## Eicosanoids and related oxylipins in plasma of Pirc rats on control diet

Male F344 Pirc rats, which carry an Apc mutation and develop intestinal tumours, were fed a control AIN-93G diet for 20 weeks. Blood was then taken by cardiac puncture into heparin tubes, and the plasma was profiled for oxidised fatty acid mediators by targeted LC-MS/MS. These mediators include HETEs from arachidonic acid, HODEs from linoleic acid, HEPEs from EPA and HDoHEs from DHA.

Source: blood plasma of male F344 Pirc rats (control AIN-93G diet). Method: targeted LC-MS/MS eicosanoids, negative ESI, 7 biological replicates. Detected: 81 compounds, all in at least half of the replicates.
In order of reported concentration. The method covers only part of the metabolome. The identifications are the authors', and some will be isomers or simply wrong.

• 5-HETE
• 13-HODE
• 11-HETE
• 4-HDoHE
• 12-HETE
• 15-HETE
• 8-HETE
• 16-HDoHE
• 13-HDoHE
• 14-HDoHE
• 10-HDoHE
• 11-HDoHE
• 9-HETE
• 13-OxoODE
• 13-HOTrE
• 20-HDoHE
• 15(S)-HEPE
• 8-HDoHE
• 5-HEPE
• 9-HOTrE
• 11-HEPE
• 9-OxoODE
• 12-HEPE
• 17-HDoHE
• 18-HEPE
• 20-HETE
• 7-HDoHE
• 8-HEPE
• 13(S)-HOTrE(g)
• 5-OxoETE
• 5-HETrE
• 10S,17S-DiHDoHE
• 9-HEPE
• 8-HETrE
• 11(R)-HEDE
• 15(S)-HEDE
• Prostaglandin A2
• PD1
• PGE2
• tetranor-12-HETE
• 11(12)-EpETE
• 14,15-DiHETrE
• 13,14-Dihydro-15-keto PGD2
• 9-OxoOTrE
• 8(S),15(S)-DiHETE
• 5(S),15(S)-DiHETE
• 9(10)-EpOME
• 12,13-DiHOME
• 15-OxoETE
• LXA4
• Maresin 1 n-3 DPA
• 9,10-DiHOME
• TXB2
• 14(15)-EpETE
• 11,12-DiHETrE
• LTB5
• 12-HHTrE
• 12(13)-EpOME
• Protectin D1 n-3 DPA
• 19,20-DiHDPA
• Maresin 1
• 5,6-DiHETrE
• 5(6)-EpETrE
• iPF-VI
• PGJ2
• RvD1
• TXB3
• Bicyclo-PGE2
• 13,14-Dihydro-15-keto PGE2
• 15-OxoEDE
• PGE1
• PGE3
• 8,9-DiHETrE
• 7(8)-EpDPE
• RvE2
• 15-keto PGE2
• Resolvin D6
• 11-dehydro TXB2
• 12-oxo-LTB4
• 8(9)-EpETE
• Lipoxin A5

Monohydroxy fatty acids dominate the list: 5-HETE, 13-HODE, 11-HETE, 12-HETE and several DHA-derived HDoHEs. Prostaglandins, thromboxane B2 and resolvins are minor. Some HETEs, especially 12-HETE, can also be formed by platelets while blood is collected and handled.